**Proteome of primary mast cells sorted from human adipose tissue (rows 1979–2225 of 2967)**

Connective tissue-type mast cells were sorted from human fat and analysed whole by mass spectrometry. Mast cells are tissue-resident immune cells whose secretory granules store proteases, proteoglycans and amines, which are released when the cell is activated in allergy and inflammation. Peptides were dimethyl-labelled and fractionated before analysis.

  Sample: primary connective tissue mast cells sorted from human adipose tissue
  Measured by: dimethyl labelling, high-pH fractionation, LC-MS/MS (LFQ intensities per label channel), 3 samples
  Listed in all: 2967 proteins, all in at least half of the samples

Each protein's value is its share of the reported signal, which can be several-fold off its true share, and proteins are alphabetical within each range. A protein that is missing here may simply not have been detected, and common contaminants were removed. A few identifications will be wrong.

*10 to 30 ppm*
{"gene": "ACAD9", "protein": "Complex I assembly factor ACAD9, mitochondrial"}
{"gene": "ACADSB", "protein": "Short/branched chain specific acyl-CoA dehydrogenase, mitochondrial"}
{"gene": "ADPGK", "protein": "ADP-dependent glucokinase"}
{"gene": "ADRM1", "protein": "Proteasomal ubiquitin receptor ADRM1"}
{"gene": "AGPAT5", "protein": "1-acyl-sn-glycerol-3-phosphate acyltransferase epsilon"}
{"gene": "AHSA1", "protein": "Activator of 90 kDa heat shock protein ATPase homolog 1"}
{"gene": "AK4", "protein": "Adenylate kinase 4, mitochondrial"}
{"gene": "ALDH1B1", "protein": "Aldehyde dehydrogenase X, mitochondrial"}
{"gene": "ALG5", "protein": "Dolichyl-phosphate beta-glucosyltransferase"}
{"gene": "ANKFY1", "protein": "Rabankyrin-5"}
{"gene": "AP2S1", "protein": "AP-2 complex subunit sigma"}
{"gene": "APOO", "protein": "MICOS complex subunit MIC26"}
{"gene": "ARFIP1", "protein": "Arfaptin-1"}
{"gene": "ARGLU1", "protein": "Arginine and glutamate-rich protein 1"}
{"gene": "ARHGEF11", "protein": "Rho guanine nucleotide exchange factor 11"}
{"gene": "ARL2", "protein": "ADP-ribosylation factor-like protein 2"}
{"gene": "ASH2L", "protein": "Set1/Ash2 histone methyltransferase complex subunit ASH2"}
{"gene": "ASRGL1", "protein": "Isoaspartyl peptidase/L-asparaginase"}
{"gene": "AZGP1", "protein": "Zinc-alpha-2-glycoprotein"}
{"gene": "B4DLN1", "protein": "Mitochondrial dicarboxylate carrier"}
{"gene": "B4GALT1", "protein": "Beta-1,4-galactosyltransferase 1"}
{"gene": "BABAM1", "protein": "BRISC and BRCA1-A complex member 1"}
{"gene": "BACC1", "protein": "BPTF-associated chromatin complex component 1"}
{"gene": "BAG6", "protein": "Large proline-rich protein BAG6"}
{"gene": "BLOC1S1", "protein": "Biogenesis of lysosome-related organelles complex 1 subunit 1"}
{"gene": "BLOC1S3", "protein": "Biogenesis of lysosome-related organelles complex 1 subunit 3"}
{"gene": "BLOC1S5", "protein": "Biogenesis of lysosome-related organelles complex 1 subunit 5"}
{"gene": "BTF3", "protein": "Transcription factor BTF3"}
{"gene": "BZW2", "protein": "eIF5-mimic protein 1"}
{"gene": "CA4", "protein": "Carbonic anhydrase 4"}
{"gene": "CBX1", "protein": "Chromobox protein homolog 1"}
{"gene": "CD22", "protein": "B-cell receptor CD22"}
{"gene": "CD2AP", "protein": "CD2-associated protein"}
{"gene": "CD81", "protein": "CD81 antigen"}
{"gene": "CDIPT", "protein": "CDP-diacylglycerol--inositol 3-phosphatidyltransferase"}
{"gene": "CDKN2C", "protein": "Cyclin-dependent kinase 4 inhibitor C"}
{"gene": "CERT1", "protein": "Ceramide transfer protein"}
{"gene": "CGGBP1", "protein": "CGG triplet repeat-binding protein 1"}
{"gene": "CIAO1", "protein": "Probable cytosolic iron-sulfur protein assembly protein CIAO1"}
{"gene": "CLASP2", "protein": "CLIP-associating protein 2"}
{"gene": "CLYBL", "protein": "Citramalyl-CoA lyase, mitochondrial"}
{"gene": "CMPK2", "protein": "UMP-CMP kinase 2, mitochondrial"}
{"gene": "COMMD10", "protein": "COMM domain-containing protein 10"}
{"gene": "COMMD4", "protein": "COMM domain-containing protein 4"}
{"gene": "COMMD5", "protein": "COMM domain-containing protein 5"}
{"gene": "COMMD7", "protein": "COMM domain-containing protein 7"}
{"gene": "COMT", "protein": "Catechol O-methyltransferase"}
{"gene": "COPS8", "protein": "COP9 signalosome complex subunit 8"}
{"gene": "COQ9", "protein": "Ubiquinone biosynthesis protein COQ9, mitochondrial"}
{"gene": "COX7A2L", "protein": "Cytochrome c oxidase subunit 7A2-like, mitochondrial"}
{"gene": "CPSF1", "protein": "Cleavage and polyadenylation specificity factor subunit 1"}
{"gene": "CSDE1", "protein": "Cold shock domain-containing protein E1"}
{"gene": "CTPS2", "protein": "CTP synthase 2"}
{"gene": "CUTC", "protein": "Copper homeostasis protein cutC homolog"}
{"gene": "DBN1", "protein": "Drebrin"}
{"gene": "DBT", "protein": "Lipoamide acyltransferase component of branched-chain alpha-keto acid dehydrogenase complex, mitochondrial"}
{"gene": "DFFA", "protein": "DNA fragmentation factor subunit alpha"}
{"gene": "DPY19L1", "protein": "Protein C-mannosyl-transferase DPY19L1"}
{"gene": "DYNLT3", "protein": "Dynein light chain Tctex-type 3"}
{"gene": "ELP1", "protein": "Elongator complex protein 1"}
{"gene": "EMC1", "protein": "ER membrane protein complex subunit 1"}
{"gene": "EMD", "protein": "Emerin"}
{"gene": "ENPP4", "protein": "Bis(5'-adenosyl)-triphosphatase ENPP4"}
{"gene": "ERLEC1", "protein": "Endoplasmic reticulum lectin 1"}
{"gene": "ERLIN1", "protein": "Erlin-1"}
{"gene": "FAHD1", "protein": "Oxaloacetate tautomerase FAHD1, mitochondrial"}
{"gene": "FASN", "protein": "Fatty acid synthase"}
{"gene": "FUBP3", "protein": "Far upstream element-binding protein 3"}
{"gene": "GABPA", "protein": "GA-binding protein alpha chain"}
{"gene": "GBA1", "protein": "Lysosomal acid glucosylceramidase"}
{"gene": "GBF1", "protein": "Golgi-specific brefeldin A-resistance guanine nucleotide exchange factor 1"}
{"gene": "GCLC", "protein": "Glutamate--cysteine ligase catalytic subunit"}
{"gene": "GFPT1", "protein": "Glutamine--fructose-6-phosphate aminotransferase [isomerizing] 1"}
{"gene": "GIMAP1", "protein": "GTPase IMAP family member 1"}
{"gene": "GLYR1", "protein": "Cytokine-like nuclear factor N-PAC"}
{"gene": "GNG7", "protein": "Guanine nucleotide-binding protein G(I)/G(S)/G(O) subunit gamma-7"}
{"gene": "GOLGA2", "protein": "Golgin subfamily A member 2"}
{"gene": "GOLGB1", "protein": "Golgin subfamily B member 1"}
{"gene": "HACD2", "protein": "Very-long-chain (3R)-3-hydroxyacyl-CoA dehydratase 2"}
{"gene": "HDHD5", "protein": "Haloacid dehalogenase-like hydrolase domain-containing 5"}
{"gene": "HK2", "protein": "Hexokinase-2"}
{"gene": "HTATIP2", "protein": "Protein HTATIP2"}
{"gene": "IDI1", "protein": "Isopentenyl-diphosphate Delta-isomerase 1"}
{"gene": "IGHA1", "protein": "Immunoglobulin heavy constant alpha 1"}
{"gene": "ILVBL", "protein": "2-hydroxyacyl-CoA lyase 2"}
{"gene": "IRGQ", "protein": "Immunity-related GTPase family Q protein"}
{"gene": "ISOC2", "protein": "Isochorismatase domain-containing protein 2"}
{"gene": "ISYNA1", "protein": "Inositol-3-phosphate synthase 1"}
{"gene": "ITGAL", "protein": "Integrin alpha-L"}
{"gene": "ITPR2", "protein": "Inositol 1,4,5-trisphosphate-gated calcium channel ITPR2"}
{"gene": "JAGN1", "protein": "Protein jagunal homolog 1"}
{"gene": "KLC1", "protein": "Kinesin light chain 1"}
{"gene": "LAMTOR4", "protein": "Ragulator complex protein LAMTOR4"}
{"gene": "LEMD3", "protein": "Inner nuclear membrane protein Man1"}
{"gene": "LGALS9/LGALS9B/LGALS9C", "protein": "Galectin-9"}
{"gene": "LPXN", "protein": "Leupaxin"}
{"gene": "LUC7L3", "protein": "Luc7-like protein 3"}
{"gene": "LYPLA2", "protein": "Acyl-protein thioesterase 2"}
{"gene": "LYST", "protein": "Lysosomal-trafficking regulator"}
{"gene": "MAPK3", "protein": "Mitogen-activated protein kinase 3"}
{"gene": "MARK2", "protein": "Serine/threonine-protein kinase MARK2"}
{"gene": "MCTS1/MCTS2", "protein": "Malignant T-cell-amplified sequence 1"}
{"gene": "MGST3", "protein": "Glutathione S-transferase 3, mitochondrial"}
{"gene": "MICU1", "protein": "Calcium uptake protein 1, mitochondrial"}
{"gene": "MICU2", "protein": "Calcium uptake protein 2, mitochondrial"}
{"gene": "MIEN1", "protein": "Migration and invasion enhancer 1"}
{"gene": "MKKS", "protein": "Alternative protein MKKS"}
{"gene": "MLYCD", "protein": "Malonyl-CoA decarboxylase, mitochondrial"}
{"gene": "MOB2", "protein": "MOB kinase activator 2"}
{"gene": "MOB4", "protein": "MOB-like protein phocein"}
{"gene": "MPG", "protein": "DNA-3-methyladenine glycosylase"}
{"gene": "MYG1", "protein": "MYG1 exonuclease"}
{"gene": "MYL11", "protein": "Myosin regulatory light chain 11"}
{"gene": "MYLK", "protein": "Myosin light chain kinase, smooth muscle"}
{"gene": "NCBP1", "protein": "Nuclear cap-binding protein subunit 1"}
{"gene": "NCLN", "protein": "BOS complex subunit NCLN"}
{"gene": "NDUFA12", "protein": "NADH dehydrogenase [ubiquinone] 1 alpha subcomplex subunit 12"}
{"gene": "NDUFA13", "protein": "NADH dehydrogenase [ubiquinone] 1 alpha subcomplex subunit 13"}
{"gene": "NDUFAB1", "protein": "Acyl carrier protein, mitochondrial"}
{"gene": "NDUFB1", "protein": "NADH dehydrogenase [ubiquinone] 1 beta subcomplex subunit 1"}
{"gene": "NDUFB4", "protein": "NADH dehydrogenase [ubiquinone] 1 beta subcomplex subunit 4"}
{"gene": "NDUFB9", "protein": "NADH dehydrogenase [ubiquinone] 1 beta subcomplex subunit 9"}
{"gene": "NDUFC2/NDUFC2-KCTD14", "protein": "NADH dehydrogenase [ubiquinone] 1 subunit C2"}
{"gene": "NDUFS7", "protein": "NADH dehydrogenase [ubiquinone] iron-sulfur protein 7, mitochondrial"}
{"gene": "NFKB2", "protein": "Nuclear factor NF-kappa-B p100 subunit"}
{"gene": "NRAS", "protein": "GTPase NRas"}
{"gene": "NSDHL", "protein": "Sterol-4-alpha-carboxylate 3-dehydrogenase, decarboxylating"}
{"gene": "NT5DC1", "protein": "5'-nucleotidase domain-containing protein 1"}
{"gene": "NUP133", "protein": "Nuclear pore complex protein Nup133"}
{"gene": "NUP88", "protein": "Nuclear pore complex protein Nup88"}
{"gene": "OSGEP", "protein": "tRNA N6-adenosine threonylcarbamoyltransferase"}
{"gene": "PABPC4", "protein": "Polyadenylate-binding protein 4"}
{"gene": "PAG1", "protein": "Phosphoprotein associated with glycosphingolipid-enriched microdomains 1"}
{"gene": "PAPSS1", "protein": "Bifunctional 3'-phosphoadenosine 5'-phosphosulfate synthase 1"}
{"gene": "PCTP", "protein": "Phosphatidylcholine transfer protein"}
{"gene": "PDHX", "protein": "Pyruvate dehydrogenase protein X component, mitochondrial"}
{"gene": "PDXDC1", "protein": "Pyridoxal-dependent decarboxylase domain-containing protein 1"}
{"gene": "PELP1", "protein": "Proline-, glutamic acid- and leucine-rich protein 1"}
{"gene": "PGGT1B", "protein": "Geranylgeranyl transferase type-1 subunit beta"}
{"gene": "PI4KA", "protein": "Phosphatidylinositol 4-kinase alpha"}
{"gene": "PICALM", "protein": "Phosphatidylinositol-binding clathrin assembly protein"}
{"gene": "PIK3CD", "protein": "Phosphatidylinositol 4,5-bisphosphate 3-kinase catalytic subunit delta isoform"}
{"gene": "PIN1", "protein": "Peptidyl-prolyl cis-trans isomerase NIMA-interacting 1"}
{"gene": "PLCH1", "protein": "1-phosphatidylinositol 4,5-bisphosphate phosphodiesterase eta-1"}
{"gene": "PLD1", "protein": "Phospholipase D1"}
{"gene": "PLEK", "protein": "Pleckstrin"}
{"gene": "PLEKHF1", "protein": "Pleckstrin homology domain-containing family F member 1"}
{"gene": "PLEKHF2", "protein": "Pleckstrin homology domain-containing family F member 2"}
{"gene": "PLS3", "protein": "Plastin-3"}
{"gene": "PPID", "protein": "Peptidyl-prolyl cis-trans isomerase D"}
{"gene": "PPM1B", "protein": "Protein phosphatase 1B"}
{"gene": "PPM1F", "protein": "Protein phosphatase 1F"}
{"gene": "PPME1", "protein": "Protein phosphatase methylesterase 1"}
{"gene": "PPP5C", "protein": "Serine/threonine-protein phosphatase 5"}
{"gene": "PRKACA", "protein": "cAMP-dependent protein kinase catalytic subunit alpha"}
{"gene": "PSMB10", "protein": "Proteasome subunit beta type-10"}
{"gene": "PSMD9", "protein": "26S proteasome non-ATPase regulatory subunit 9"}
{"gene": "PSPC1", "protein": "Paraspeckle component 1"}
{"gene": "PTP4A2/PTP4A1", "protein": "Protein tyrosine phosphatase type IVA 2"}
{"gene": "PTTG1IP", "protein": "Pituitary tumor-transforming gene 1 protein-interacting protein"}
{"gene": "RAB22A", "protein": "Ras-related protein Rab-22A"}
{"gene": "RAB2B", "protein": "Ras-related protein Rab-2B"}
{"gene": "RAB34", "protein": "Ras-related protein Rab-34"}
{"gene": "RABGGTA", "protein": "Geranylgeranyl transferase type-2 subunit alpha"}
{"gene": "RAE1", "protein": "mRNA export factor RAE1"}
{"gene": "RAP1GAP2", "protein": "Rap1 GTPase-activating protein 2"}
{"gene": "RAPGEF2", "protein": "Rap guanine nucleotide exchange factor 2"}
{"gene": "RBM14", "protein": "RNA-binding protein 14"}
{"gene": "RCSD1", "protein": "CapZ-interacting protein"}
{"gene": "RETREG2", "protein": "Reticulophagy regulator 2"}
{"gene": "REXO2", "protein": "Oligoribonuclease, mitochondrial"}
{"gene": "RNPS1", "protein": "RNA-binding protein with serine-rich domain 1"}
{"gene": "RPL24", "protein": "Large ribosomal subunit protein eL24"}
{"gene": "RSL1D1", "protein": "Ribosomal L1 domain-containing protein 1"}
{"gene": "SAFB2", "protein": "Scaffold attachment factor B2"}
{"gene": "SEC16A", "protein": "Protein transport protein Sec16A"}
{"gene": "SEH1L", "protein": "Nucleoporin SEH1"}
{"gene": "SELENOF", "protein": "Selenoprotein F"}
{"gene": "SEPTIN8", "protein": "Septin-8"}
{"gene": "SERINC1", "protein": "Serine incorporator 1"}
{"gene": "SF3B6", "protein": "Splicing factor 3B subunit 6"}
{"gene": "SHMT1", "protein": "Serine hydroxymethyltransferase, cytosolic"}
{"gene": "SHPK", "protein": "Sedoheptulokinase"}
{"gene": "SIGMAR1", "protein": "Sigma non-opioid intracellular receptor 1"}
{"gene": "SIRT2", "protein": "NAD-dependent protein deacetylase sirtuin-2"}
{"gene": "SKIC3", "protein": "Superkiller complex protein 3"}
{"gene": "SLC16A3", "protein": "Monocarboxylate transporter 4"}
{"gene": "SLC17A5", "protein": "Sialin"}
{"gene": "SLIRP", "protein": "SRA stem-loop-interacting RNA-binding protein, mitochondrial"}
{"gene": "SLK", "protein": "STE20-like serine/threonine-protein kinase"}
{"gene": "SMARCA2", "protein": "SWI/SNF-related matrix-associated actin-dependent regulator of chromatin subfamily A member 2"}
{"gene": "SMCHD1", "protein": "Structural maintenance of chromosomes flexible hinge domain-containing protein 1"}
{"gene": "SNRNP40", "protein": "U5 small nuclear ribonucleoprotein 40 kDa protein"}
{"gene": "SNTB2", "protein": "Beta-2-syntrophin"}
{"gene": "SNX1", "protein": "Sorting nexin-1"}
{"gene": "SNX27", "protein": "Sorting nexin-27"}
{"gene": "SON", "protein": "Protein SON"}
{"gene": "SPART", "protein": "Spartin"}
{"gene": "SPRYD4", "protein": "SPRY domain-containing protein 4"}
{"gene": "SRP19", "protein": "Signal recognition particle 19 kDa protein"}
{"gene": "SRP54", "protein": "Signal recognition particle subunit SRP54"}
{"gene": "SRP72", "protein": "Signal recognition particle subunit SRP72"}
{"gene": "SRSF11", "protein": "Serine/arginine-rich splicing factor 11"}
{"gene": "SSH3", "protein": "Protein phosphatase Slingshot homolog 3"}
{"gene": "STAT6", "protein": "Signal transducer and activator of transcription 6"}
{"gene": "STK38", "protein": "Serine/threonine-protein kinase 38"}
{"gene": "STUB1", "protein": "E3 ubiquitin-protein ligase CHIP"}
{"gene": "SUPV3L1", "protein": "ATP-dependent RNA helicase SUPV3L1, mitochondrial"}
{"gene": "TACO1", "protein": "Translational activator of cytochrome c oxidase 1"}
{"gene": "TBK1", "protein": "Serine/threonine-protein kinase TBK1"}
{"gene": "TCERG1", "protein": "Transcription elongation regulator 1"}
{"gene": "TFAM", "protein": "Transcription factor A, mitochondrial"}
{"gene": "THEM6", "protein": "Protein THEM6"}
{"gene": "THOC6", "protein": "THO complex subunit 6"}
{"gene": "TIAL1", "protein": "Nucleolysin TIAR"}
{"gene": "TIMM44", "protein": "Mitochondrial import inner membrane translocase subunit TIM44"}
{"gene": "TK2", "protein": "Thymidine kinase 2, mitochondrial"}
{"gene": "TM9SF4", "protein": "Transmembrane 9 superfamily member 4"}
{"gene": "TMEM106B", "protein": "Transmembrane protein 106B"}
{"gene": "TMEM126A", "protein": "Transmembrane protein 126A"}
{"gene": "TMEM154", "protein": "Transmembrane protein 154"}
{"gene": "TMOD1", "protein": "Tropomodulin-1"}
{"gene": "TOMM40", "protein": "Mitochondrial import receptor subunit TOM40 homolog"}
{"gene": "TOR1AIP2", "protein": "Torsin-1A-interacting protein 2"}
{"gene": "TP53RK", "protein": "EKC/KEOPS complex subunit TP53RK"}
{"gene": "TPT1", "protein": "Translationally-controlled tumor protein"}
{"gene": "TRAPPC9", "protein": "Trafficking protein particle complex subunit 9"}
{"gene": "TRIM47", "protein": "E3 ubiquitin-protein ligase TRIM47"}
{"gene": "TRMT10C", "protein": "tRNA methyltransferase 10 homolog C"}
{"gene": "TRNT1", "protein": "CCA tRNA nucleotidyltransferase 1, mitochondrial"}
{"gene": "TSC22D1", "protein": "TSC22 domain family protein 1"}
{"gene": "TUBB6", "protein": "Tubulin beta-6 chain"}
{"gene": "UBL5", "protein": "Ubiquitin-like protein 5"}
{"gene": "UBXN1", "protein": "UBX domain-containing protein 1"}
{"gene": "UFD1", "protein": "Ubiquitin recognition factor in ER-associated degradation protein 1"}
{"gene": "USE1", "protein": "Vesicle transport protein USE1"}
{"gene": "VPS16", "protein": "Vacuolar protein sorting-associated protein 16 homolog"}
{"gene": "VPS28", "protein": "Vacuolar protein sorting-associated protein 28 homolog"}
{"gene": "VPS33A", "protein": "Vacuolar protein sorting-associated protein 33A"}
{"gene": "VRK1", "protein": "Serine/threonine-protein kinase VRK1"}
{"gene": "VWF", "protein": "von Willebrand factor"}
{"gene": "WDR13", "protein": "WD repeat-containing protein 13"}
{"gene": "WDR37", "protein": "WD repeat-containing protein 37"}
{"gene": "WDR5", "protein": "WD repeat-containing protein 5"}
{"gene": "WIPI2", "protein": "WD repeat domain phosphoinositide-interacting protein 2"}
{"gene": "ZC3HAV1", "protein": "Zinc finger CCCH-type antiviral protein 1"}
{"gene": "ZNF730/ZNF107/ZNF43", "protein": "Putative zinc finger protein 730"}